**Tr-type G domain-containing protein (LOC123155944) in Triticum aestivum [A0A3B6RIT4]**

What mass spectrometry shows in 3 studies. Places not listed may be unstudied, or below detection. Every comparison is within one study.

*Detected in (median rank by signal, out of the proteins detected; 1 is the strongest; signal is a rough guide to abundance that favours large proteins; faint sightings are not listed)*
- root; #940 of 6100 (1 study)
- wheat flour; #1200 of 1900 (1 study)
- leaf; #2500 of 4100 (1 study)